Protein composition of Myxobolus bejeranoi cysts dissected from hybrid tilapia gills (rows 1–231 of 2315)

Myxobolus bejeranoi, a parasitic myxozoan cnidarian, multiplies inside cysts that form at the base of the gill filaments in hybrid tilapia. The host builds the cyst wall as a barrier against the parasite. Intact cysts were dissected under a stereomicroscope, pooled from many fish, and analysed by label-free mass spectrometry against the Nile tilapia protein database, with iBAQ values used to estimate relative molar abundance.

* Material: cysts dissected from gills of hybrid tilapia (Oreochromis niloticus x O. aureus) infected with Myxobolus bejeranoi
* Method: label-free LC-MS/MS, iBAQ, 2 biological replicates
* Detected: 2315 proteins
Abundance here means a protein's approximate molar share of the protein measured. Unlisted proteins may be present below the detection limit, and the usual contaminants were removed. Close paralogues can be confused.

| rank | id | accession | protein name | abundance (%) | seen in |
| --- | --- | --- | --- | --- | --- |
| 1 | ENSONIP00000047825.1 | ENSONIP00000047825.1 | hemoglobin subunit alpha-B | 6.2 | 2/2 |
| 2 | ENSONIP00000036217.1 | ENSONIP00000036217.1 |  | 6.1 | 2/2 |
| 3 | HBE1 | ENSONIP00000076743.1 | hemoglobin subunit b | 4.3 | 2/2 |
| 4 | P62796 | P62796 | Histone H4 | 4.1 | 2/2 |
| 5 | ENSONIP00000080093.1 | ENSONIP00000080093.1 |  | 3.3 | 2/2 |
| 6 | ENSONIP00000017518.2 | ENSONIP00000017518.2 |  | 3.2 | 2/2 |
| 7 | apoa1b | ENSONIP00000021009.1 | apolipoprotein A-I | 2.1 | 2/2 |
| 8 | Mb | ENSONIP00000022705.1 | Oreochromis niloticus | 1.9 | 2/2 |
| 9 | ENSONIP00000038914.1 | ENSONIP00000038914.1 |  | 1.8 | 2/2 |
| 10 | apoa2 | ENSONIP00000020345.2 | apolipoprotein A-I | 1.6 | 2/2 |
| 11 | ENSONIP00000039078.1 | ENSONIP00000039078.1 |  | 1.5 | 2/2 |
| 12 | ENSONIP00000048676.1 | ENSONIP00000048676.1 | hemoglobin subunit alpha-B | 1.5 | 2/2 |
| 13 | si:ch211-103n10.5 | ENSONIP00000056840.1 |  | 1.5 | 2/2 |
| 14 | ENSONIP00000061498.1 | ENSONIP00000061498.1 |  | 1.2 | 2/2 |
| 15 | ENSONIP00000012587.2 | ENSONIP00000012587.2 | cofilin 1 (non-muscle), like | 1.2 | 2/2 |
| 16 | LDHB | ENSONIP00000010867.2 | lactate dehydrogena | 1.1 | 2/2 |
| 17 | actb2 | ENSONIP00000056122.1 | actin beta | 1.1 | 2/2 |
| 18 | ENSONIP00000024404.2 | ENSONIP00000024404.2 | keratin, type II cytoskeletal 8 | 1 | 2/2 |
| 19 | mylz3 | ENSONIP00000016848.2 | myosin light chai | 0.92 | 2/2 |
| 20 | pfn1 | ENSONIP00000060254.1 | profilin-1 | 0.84 | 2/2 |
| 21 | ENSONIP00000049432.1 | ENSONIP00000049432.1 | myosin heavy chain, fast skeletal mus | 0.75 | 2/2 |
| 22 | YWHAB | ENSONIP00000042788.1 | 14-3-3 protein beta | 0.72 | 2/2 |
| 23 | ENSONIP00000028003.1 | ENSONIP00000028003.1 | tubulin, beta 2b | 0.6 | 2/2 |
| 24 | krt94 | ENSONIP00000036833.1 |  | 0.57 | 2/2 |
| 25 | gapdh | ENSONIP00000071420.1 | glyceraldehyde-3-p | 0.5 | 2/2 |
| 26 | cahz | ENSONIP00000008039.2 | carbonic anhydrase | 0.47 | 2/2 |
| 27 | ENSONIP00000011679.2 | ENSONIP00000011679.2 |  | 0.47 | 2/2 |
| 28 | zgc:153867 | ENSONIP00000056890.1 | myosin light | 0.47 | 2/2 |
| 29 | hpxa | ENSONIP00000046535.1 | hemopexin | 0.44 | 2/2 |
| 30 | TPM1 | ENSONIP00000053370.1 | tropomyosin 1 | 0.43 | 2/2 |
| 31 | ENSONIP00000046993.1 | ENSONIP00000046993.1 | cystatin-B | 0.43 | 2/2 |
| 32 | prdx2 | ENSONIP00000023817.2 | peroxiredoxin-1 | 0.43 | 2/2 |
| 33 | C_TRINITY_DN5696_c0_g2_i1_i1.p1 | C_TRINITY_DN5696_c0_g2_i1_i1.p1 |  | 0.41 | 2/2 |
| 34 | ckma | ENSONIP00000019935.1 | creatine kinase M-typ | 0.39 | 2/2 |
| 35 | ef-1a | ENSONIP00000050057.1 | Oreochromis nilot | 0.38 | 2/2 |
| 36 | apoeb | ENSONIP00000020343.2 | apolipoprotein Eb | 0.38 | 2/2 |
| 37 | myl1 | ENSONIP00000005314.1 | myosin light chain | 0.34 | 2/2 |
| 38 | ENSONIP00000003400.1 | ENSONIP00000003400.1 | 14-3-3 protein beta/alpha-A | 0.33 | 2/2 |
| 39 | tubb4bl | ENSONIP00000025480.2 |  | 0.33 | 2/2 |
| 40 | ppiab | ENSONIP00000000799.1 | peptidyl-prolyl c | 0.33 | 2/2 |
| 41 | aldocb | ENSONIP00000048794.1 | aldolase C, fruc | 0.33 | 2/2 |
| 42 | hmgb2a | ENSONIP00000008510.2 | high mobility grou | 0.3 | 2/2 |
| 43 | ENSONIP00000047698.1 | ENSONIP00000047698.1 | fetuin-B | 0.3 | 2/2 |
| 44 | ENSONIP00000015019.2 | ENSONIP00000015019.2 |  | 0.29 | 2/2 |
| 45 | ACTA1 | ENSONIP00000001752.2 | actin, alpha skele | 0.27 | 2/2 |
| 46 | ENSONIP00000052024.1 | ENSONIP00000052024.1 |  | 0.27 | 2/2 |
| 47 | ENSONIP00000070587.1 | ENSONIP00000070587.1 | tubulin alpha chain | 0.26 | 2/2 |
| 48 | tfa | ENSONIP00000012371.2 | serotransferrin-like | 0.25 | 2/2 |
| 49 | h1-0 | ENSONIP00000035030.1 | H1.0 linker histone | 0.25 | 2/2 |
| 50 | cfl2 | ENSONIP00000058284.1 | cofilin-2 | 0.25 | 2/2 |
| 51 | atp5f1b | ENSONIP00000052845.1 | ATP synthase F1 s | 0.24 | 2/2 |
| 52 | atp5fa1 | ENSONIP00000052384.1 | ATP synthase F1 | 0.24 | 2/2 |
| 53 | ENSONIP00000053283.1 | ENSONIP00000053283.1 |  | 0.24 | 2/2 |
| 54 | ENSONIP00000032214.1 | ENSONIP00000032214.1 | complement C3 | 0.23 | 2/2 |
| 55 | ENSONIP00000004969.1 | ENSONIP00000004969.1 | putative TBT binding protein | 0.23 | 2/2 |
| 56 | aldoaa | ENSONIP00000025311.1 | fructose-bisphosp | 0.23 | 2/2 |
| 57 | mdh2 | ENSONIP00000026056.2 | malate dehydrogenas | 0.23 | 2/2 |
| 58 | rps25 | ENSONIP00000067985.1 | ribosomal protein | 0.23 | 2/2 |
| 59 | ENSONIP00000016241.2 | ENSONIP00000016241.2 | thioredoxin | 0.22 | 2/2 |
| 60 | ENSONIP00000008672.1 | ENSONIP00000008672.1 | 14-3-3 protein zeta/delta | 0.22 | 2/2 |
| 61 | mdh1aa | ENSONIP00000057625.1 | malate dehydrogenase | 0.21 | 2/2 |
| 62 | hspa8 | ENSONIP00000029014.1 | heat shock protein | 0.21 | 2/2 |
| 63 | rpl18 | P69091 | Large ribosomal subunit protein eL18 | 0.21 | 2/2 |
| 64 | D_TRINITY_DN1495_c0_g1_i1_i1.p1 | D_TRINITY_DN1495_c0_g1_i1_i1.p1 |  | 0.21 | 2/2 |
| 65 | gstr | ENSONIP00000050138.1 | glutathione S-tran | 0.2 | 2/2 |
| 66 | slc25a5 | ENSONIP00000003538.2 | ADP/ATP translo | 0.2 | 2/2 |
| 67 | epcam | ENSONIP00000070832.1 | epithelial cell ad | 0.2 | 2/2 |
| 68 | ENSONIP00000001504.1 | ENSONIP00000001504.1 | alpha-1-antitrypsin homolog | 0.2 | 2/2 |
| 69 | RPL7A | ENSONIP00000036780.1 | ribosomal protein L | 0.2 | 2/2 |
| 70 | gapdhs | ENSONIP00000031674.1 | glyceraldehyde-3 | 0.2 | 2/2 |
| 71 | rps8a | ENSONIP00000052607.1 | ribosomal protein | 0.2 | 2/2 |
| 72 | C_TRINITY_DN1501_c0_g1_i1_i1.p1 | C_TRINITY_DN1501_c0_g1_i1_i1.p1 |  | 0.2 | 2/2 |
| 73 | ENSONIP00000014590.1 | ENSONIP00000014590.1 | tropomyosin beta chain | 0.19 | 2/2 |
| 74 | rplp2l | ENSONIP00000060929.1 | 60S acidic riboso | 0.19 | 2/2 |
| 75 | ENSONIP00000043069.1 | ENSONIP00000043069.1 |  | 0.18 | 2/2 |
| 76 | ACTB | ENSONIP00000037313.1 | actin, cytoplasmic | 0.18 | 2/2 |
| 77 | ENSONIP00000061193.1 | ENSONIP00000061193.1 | small ubiquitin-related modifier 2 | 0.18 | 2/2 |
| 78 | rpl14 | ENSONIP00000034234.1 | ribosomal protein | 0.18 | 2/2 |
| 79 | ENSONIP00000058143.1 | ENSONIP00000058143.1 | uncharacterized LOC109194303 | 0.18 | 2/2 |
| 80 | ENSONIP00000066193.1 | ENSONIP00000066193.1 | thioredoxin | 0.17 | 2/2 |
| 81 | rpl6 | ENSONIP00000018087.2 | ribosomal protein L | 0.17 | 2/2 |
| 82 | rab11al | ENSONIP00000002848.1 | ras-related prot | 0.17 | 2/2 |
| 83 | ENSONIP00000015992.2 | ENSONIP00000015992.2 | high mobility group box 1a | 0.17 | 2/2 |
| 84 | anxa1a | ENSONIP00000013511.1 | annexin A1 | 0.17 | 2/2 |
| 85 | tagln | ENSONIP00000053574.1 | transgelin | 0.16 | 2/2 |
| 86 | nme2a | ENSONIP00000042960.1 | nucleoside diphosp | 0.16 | 2/2 |
| 87 | ENSONIP00000042041.1 | ENSONIP00000042041.1 | FK506-binding protein 1 | 0.16 | 2/2 |
| 88 | cldc1 | ENSONIP00000055353.1 | perlucin-like pro | 0.16 | 2/2 |
| 89 | ENSONIP00000071803.1 | ENSONIP00000071803.1 | eukaryotic translation initiation facto | 0.16 | 2/2 |
| 90 | arpc4 | ENSONIP00000032992.1 | actin-related prot | 0.16 | 2/2 |
| 91 | atp2a1 | ENSONIP00000041227.1 | sarcoplasmic/endop | 0.16 | 2/2 |
| 92 | sod1 | ENSONIP00000076140.1 | superoxide dismuta | 0.15 | 2/2 |
| 93 | MYL2 | ENSONIP00000024475.2 | myosin light chain | 0.15 | 2/2 |
| 94 | blvrb | ENSONIP00000009680.1 | biliverdin reduct | 0.15 | 2/2 |
| 95 | ENSONIP00000037820.1 | ENSONIP00000037820.1 |  | 0.15 | 2/2 |
| 96 | C_TRINITY_DN344631_c0_g1_i1_i1.p1 | C_TRINITY_DN344631_c0_g1_i1_i1.p1 |  | 0.15 | 2/2 |
| 97 | hsp90ab1 | ENSONIP00000007472.2 | heat shock pro | 0.15 | 2/2 |
| 98 | TNNC2 | ENSONIP00000002023.2 | troponin C, skelet | 0.15 | 2/2 |
| 99 | rpl13 | ENSONIP00000007470.1 | ribosomal protein L | 0.15 | 2/2 |
| 100 | mylpfb | ENSONIP00000058485.1 | myosin regulatory | 0.15 | 2/2 |
| 101 | rps28 | ENSONIP00000041950.1 | ribosomal protein | 0.15 | 2/2 |
| 102 | pfn2 | ENSONIP00000064528.1 | profilin 2 | 0.14 | 2/2 |
| 103 | ENSONIP00000012997.2 | ENSONIP00000012997.2 | tropomyosin alpha-3 chain | 0.14 | 2/2 |
| 104 | fgb | ENSONIP00000040983.1 | fibrinogen beta chain | 0.14 | 2/2 |
| 105 | ENSONIP00000009332.2 | ENSONIP00000009332.2 |  | 0.14 | 2/2 |
| 106 | fgg | ENSONIP00000063866.1 | fibrinogen gamma cha | 0.14 | 2/2 |
| 107 | eno3 | ENSONIP00000041483.1 | enolase 3, (beta, mu | 0.14 | 2/2 |
| 108 | lcp1 | ENSONIP00000031925.1 | lymphocyte cytosol | 0.14 | 2/2 |
| 109 | RAC2 | ENSONIP00000046012.1 | ras-related C3 botulin | 0.13 | 2/2 |
| 110 | rpl7 | ENSONIP00000044223.1 | ribosomal protein L | 0.12 | 2/2 |
| 111 | ARHGDIA | ENSONIP00000074430.1 | rho GDP-dissociat | 0.12 | 2/2 |
| 112 | rpsa | ENSONIP00000010278.2 | 40S ribosomal protein | 0.12 | 2/2 |
| 113 | anxa10 | ENSONIP00000012676.2 | Oreochromis nilot | 0.12 | 2/2 |
| 114 | myh7 | ENSONIP00000038694.1 | myosin-7 | 0.12 | 2/2 |
| 115 | ENSONIP00000070617.1 | ENSONIP00000070617.1 | ribosomal protein S3 | 0.12 | 2/2 |
| 116 | atp1b1b | ENSONIP00000028974.1 | sodium/potassium-t | 0.12 | 2/2 |
| 117 | cox5aa | ENSONIP00000052416.1 | cytochrome c oxid | 0.12 | 2/2 |
| 118 | actn1 | ENSONIP00000071268.1 | alpha-actinin-1 | 0.12 | 2/2 |
| 119 | setb | ENSONIP00000014201.2 | protein SET | 0.12 | 2/2 |
| 120 | rps9 | ENSONIP00000049626.1 | ribosomal protein | 0.12 | 2/2 |
| 121 | arpc3 | ENSONIP00000004761.2 | actin related prote | 0.12 | 2/2 |
| 122 | coro1a | ENSONIP00000056825.1 | coronin, actin bin | 0.11 | 2/2 |
| 123 | neurod1 | ENSONIP00000008653.2 | neuronal differ | 0.11 | 2/2 |
| 124 | rps21 | ENSONIP00000018732.2 | ribosomal protein S21 | 0.11 | 2/2 |
| 125 | rpl27 | ENSONIP00000012232.1 | ribosomal protein | 0.11 | 2/2 |
| 126 | rpl28 | ENSONIP00000051469.1 | ribosomal protein L | 0.11 | 2/2 |
| 127 | ENSONIP00000013190.1 | ENSONIP00000013190.1 | calponin-2 | 0.11 | 2/2 |
| 128 | desma | ENSONIP00000061096.1 | desmin a | 0.11 | 2/2 |
| 129 | ran | ENSONIP00000051408.1 | RAN, member RAS onco | 0.11 | 2/2 |
| 130 | rpl34 | ENSONIP00000064433.1 | ribosomal protein | 0.11 | 2/2 |
| 131 | rpl15 | ENSONIP00000012959.1 | ribosomal protein | 0.11 | 2/2 |
| 132 | ube2d1b | ENSONIP00000050069.1 | ubiquitin-conjuga | 0.11 | 2/2 |
| 133 | s100a10a | ENSONIP00000032624.1 | S100 calcium b | 0.1 | 2/2 |
| 134 | mif | ENSONIP00000048340.1 | macrophage migration | 0.1 | 2/2 |
| 135 | ENSONIP00000053649.1 | ENSONIP00000053649.1 | elongation factor 2 | 0.1 | 2/2 |
| 136 | rps6 | ENSONIP00000031271.1 | ribosomal protein S6 | 0.1 | 2/2 |
| 137 | CDK18 | ENSONIP00000043495.1 | cyclin dependent ki | 0.1 | 2/2 |
| 138 | pgam2 | ENSONIP00000005010.1 | phosphoglycerate m | 0.1 | 2/2 |
| 139 | ENSONIP00000008605.2 | ENSONIP00000008605.2 | ras-related protein Rab-1A | 0.1 | 2/2 |
| 140 | rps26 | ENSONIP00000024003.1 | ribosomal protein S | 0.1 | 2/2 |
| 141 | p4hb | ENSONIP00000047417.1 | prolyl 4-hydroxylase | 0.1 | 2/2 |
| 142 | rpl23a | ENSONIP00000006133.2 | ribosomal protei | 0.098 | 2/2 |
| 143 | fabp3 | ENSONIP00000042343.1 | fatty acid binding | 0.098 | 2/2 |
| 144 | ENSONIP00000076202.1 | ENSONIP00000076202.1 |  | 0.097 | 2/2 |
| 145 | rps7 | ENSONIP00000028279.1 | ribosomal protein S | 0.097 | 2/2 |
| 146 | rpl12 | ENSONIP00000067540.1 | ribosomal protein L | 0.096 | 2/2 |
| 147 | eno1a | ENSONIP00000067914.1 | enolase 1 | 0.095 | 2/2 |
| 148 | glrx | ENSONIP00000060431.1 | glutaredoxin | 0.095 | 2/2 |
| 149 | rplp0 | ENSONIP00000024469.1 | ribosomal protein | 0.095 | 2/2 |
| 150 | ATP1A1 | ENSONIP00000015658.2 | sodium/potassium | 0.094 | 2/2 |
| 151 | vdac2 | ENSONIP00000041039.1 | voltage dependent | 0.094 | 2/2 |
| 152 | actr2a | ENSONIP00000045906.1 | actin related prote | 0.093 | 2/2 |
| 153 | rpl19 | ENSONIP00000001138.2 | ribosomal protein | 0.093 | 2/2 |
| 154 | rpl24 | ENSONIP00000064520.1 | ribosomal protein | 0.091 | 2/2 |
| 155 | scinlb | ENSONIP00000013269.2 | scinderin like b | 0.091 | 2/2 |
| 156 | ENSONIP00000069059.1 | ENSONIP00000069059.1 | cytochrome c oxidase subunit 6C-1 | 0.091 | 2/2 |
| 157 | s100a10b | ENSONIP00000007972.2 | protein S100-P | 0.09 | 2/2 |
| 158 | rps14 | ENSONIP00000022488.2 | ribosomal protein | 0.09 | 2/2 |
| 159 | rps16 | ENSONIP00000000008.1 | ribosomal protein | 0.089 | 2/2 |
| 160 | myl9a | ENSONIP00000045112.1 | myosin regulatory | 0.089 | 2/2 |
| 161 | actr3 | ENSONIP00000059989.1 | ARP3 actin related | 0.089 | 2/2 |
| 162 | cs | ENSONIP00000040957.1 | citrate synthase | 0.089 | 2/2 |
| 163 | gdi2 | ENSONIP00000073052.1 | rab GDP dissociati | 0.089 | 2/2 |
| 164 | ahcy | ENSONIP00000036362.1 | adenosylhomocysteina | 0.088 | 2/2 |
| 165 | ENSONIP00000051834.1 | ENSONIP00000051834.1 | hemoglobin subunit alpha-B | 0.088 | 2/2 |
| 166 | RPL38 | ENSONIP00000010059.2 | ribosomal protein L38 | 0.087 | 2/2 |
| 167 | btd | ENSONIP00000080027.1 | biotinidase | 0.085 | 2/2 |
| 168 | idh2 | ENSONIP00000065324.1 | isocitrate dehydroge | 0.085 | 2/2 |
| 169 | WDR1 | ENSONIP00000025669.1 | WD repeat domain 1 | 0.084 | 2/2 |
| 170 | rpl4 | ENSONIP00000070767.1 | ribosomal protein L4 | 0.083 | 2/2 |
| 171 | ENSONIP00000045263.1 | ENSONIP00000045263.1 | ADP-ribosylation factor 1 | 0.082 | 2/2 |
| 172 | ENSONIP00000057098.1 | ENSONIP00000057098.1 | beta-2-microglobulin | 0.082 | 2/2 |
| 173 | lmna | ENSONIP00000079424.1 | lamin A/C | 0.082 | 2/2 |
| 174 | rpl9 | ENSONIP00000011307.1 | ribosomal protein L9 | 0.082 | 2/2 |
| 175 | ENSONIP00000037257.1 | ENSONIP00000037257.1 |  | 0.081 | 2/2 |
| 176 | zgc:153704 | ENSONIP00000071629.1 | lipocalin | 0.08 | 2/2 |
| 177 | h2az2a | ENSONIP00000038643.1 | histone H2A.V | 0.08 | 2/2 |
| 178 | capzb | ENSONIP00000060702.1 | capping actin prote | 0.08 | 2/2 |
| 179 | rpl31 | ENSONIP00000076046.1 | ribosomal protein | 0.08 | 2/2 |
| 180 | COX2 | ENSONIP00000053976.1 | cytochrome c oxidase subunit | 0.08 | 2/2 |
| 181 | A_TRINITY_DN10852_c0_g1_i1_i1.p1 | A_TRINITY_DN10852_c0_g1_i1_i1.p1 |  | 0.079 | 2/2 |
| 182 | si:ch211-114n24.6 | ENSONIP00000031167.1 | tubul | 0.079 | 2/2 |
| 183 | avil | ENSONIP00000066226.1 | advillin | 0.079 | 1/2 |
| 184 | D_TRINITY_DN8052_c0_g1_i1_i1.p1 | D_TRINITY_DN8052_c0_g1_i1_i1.p1 |  | 0.079 | 2/2 |
| 185 | rpl36 | ENSONIP00000031255.1 | ribosomal protein | 0.079 | 2/2 |
| 186 | tpm4a | ENSONIP00000002923.1 | tropomyosin 4 | 0.078 | 2/2 |
| 187 | capza1a | ENSONIP00000038400.1 | F-actin-capping pro | 0.078 | 2/2 |
| 188 | mtpn | ENSONIP00000045355.1 | myotrophin | 0.078 | 2/2 |
| 189 | ENSONIP00000011607.2 | ENSONIP00000011607.2 |  | 0.078 | 2/2 |
| 190 | cap1 | ENSONIP00000041992.1 | cyclase associated | 0.078 | 2/2 |
| 191 | psme2 | ENSONIP00000008350.1 | proteasome activator | 0.078 | 2/2 |
| 192 | ENSONIP00000016242.2 | ENSONIP00000016242.2 | thioredoxin | 0.078 | 2/2 |
| 193 | A_TRINITY_DN3624_c0_g1_i1_i1.p1 | A_TRINITY_DN3624_c0_g1_i1_i1.p1 |  | 0.077 | 2/2 |
| 194 | got2b | ENSONIP00000007202.2 | dynein regulatory c | 0.077 | 2/2 |
| 195 | hspe1 | ENSONIP00000042503.1 | heat shock 10 prot | 0.077 | 2/2 |
| 196 | rpl11 | ENSONIP00000053703.1 | ribosomal protein | 0.077 | 2/2 |
| 197 | si:ch211-153b23.5 | ENSONIP00000039772.1 |  | 0.076 | 2/2 |
| 198 | D_TRINITY_DN202814_c0_g1_i1_i1.p1 | D_TRINITY_DN202814_c0_g1_i1_i1.p1 |  | 0.076 | 2/2 |
| 199 | scinla | ENSONIP00000024213.2 | scinderin like a | 0.076 | 2/2 |
| 200 | rps3a | ENSONIP00000012634.1 | ribosomal protein | 0.075 | 2/2 |
| 201 | myl13 | ENSONIP00000011890.1 | myosin light chain | 0.075 | 2/2 |
| 202 | ENSONIP00000010533.1 | ENSONIP00000010533.1 | kininogen-1 | 0.075 | 2/2 |
| 203 | msna | ENSONIP00000079261.1 | moesin | 0.075 | 2/2 |
| 204 | B_TRINITY_DN55797_c0_g1_i2_i1.p1 | B_TRINITY_DN55797_c0_g1_i2_i1.p1 |  | 0.074 | 2/2 |
| 205 | ENSONIP00000079945.1 | ENSONIP00000079945.1 | ribosomal protein S29 | 0.074 | 2/2 |
| 206 | pgk1 | ENSONIP00000021862.1 | phosphoglycerate ki | 0.073 | 2/2 |
| 207 | pkma | ENSONIP00000048982.1 | pyruvate kinase PKM | 0.073 | 2/2 |
| 208 | pdia3 | ENSONIP00000069137.1 | protein disulfide i | 0.073 | 2/2 |
| 209 | lrrc71 | ENSONIP00000074571.1 | leucine rich repe | 0.073 | 2/2 |
| 210 | rpl22 | ENSONIP00000026823.1 | 60S ribosomal pro | 0.073 | 2/2 |
| 211 | psme1 | ENSONIP00000010228.1 | proteasome activat | 0.073 | 2/2 |
| 212 | rpl35 | ENSONIP00000030133.1 | ribosomal protein L | 0.072 | 2/2 |
| 213 | ywhaqb | ENSONIP00000004668.1 | 14-3-3 protein b | 0.072 | 2/2 |
| 214 | ENSONIP00000079532.1 | ENSONIP00000079532.1 | 14-3-3 protein epsilon | 0.072 | 2/2 |
| 215 | rps19 | ENSONIP00000020360.2 | 40S ribosomal pro | 0.072 | 2/2 |
| 216 | rpl18a | ENSONIP00000027336.1 | ribosomal protei | 0.072 | 2/2 |
| 217 | rps23 | ENSONIP00000068150.1 | ribosomal protein | 0.072 | 2/2 |
| 218 | rack1 | ENSONIP00000016329.1 | Oreochromis nilotic | 0.072 | 2/2 |
| 219 | ENSONIP00000044081.1 | ENSONIP00000044081.1 | rho-related GTP-binding protein Rho | 0.072 | 2/2 |
| 220 | C_TRINITY_DN1983_c0_g1_i2_i1.p1 | C_TRINITY_DN1983_c0_g1_i2_i1.p1 |  | 0.072 | 2/2 |
| 221 | ENSONIP00000076985.1 | ENSONIP00000076985.1 | protein S100-A16 | 0.071 | 2/2 |
| 222 | rpl30 | ENSONIP00000051882.1 | ribosomal protein | 0.07 | 2/2 |
| 223 | rps11 | ENSONIP00000071965.1 | ribosomal protein | 0.069 | 2/2 |
| 224 | gsta | ENSONIP00000035864.1 | Oreochromis niloti | 0.069 | 2/2 |
| 225 | MYH9 | ENSONIP00000010236.2 | myosin heavy chain 9 | 0.068 | 2/2 |
| 226 | CKM | ENSONIP00000009727.2 | creatine kinase M-t | 0.067 | 2/2 |
| 227 | GOT1 | ENSONIP00000000342.2 | aspartate aminotransf | 0.067 | 2/2 |
| 228 | rps2 | ENSONIP00000002909.1 | ribosomal protein S2 | 0.067 | 2/2 |
| 229 | tnni1d | ENSONIP00000034903.1 | troponin I, slow | 0.067 | 2/2 |
| 230 | atp5md | ENSONIP00000043506.1 | ATP synthase memb | 0.067 | 2/2 |
| 231 | lasp1 | ENSONIP00000071952.1 | LIM and SH3 protein | 0.066 | 2/2 |

Manual dissection carries over blood and neighbouring gill tissue, so hemoglobins, apolipoproteins, myoglobin and muscle proteins rank high alongside cyst material. Cystatin-B and apolipoprotein Eb are among the more abundant proteins. The search used only host sequences, so parasite proteins are largely not represented.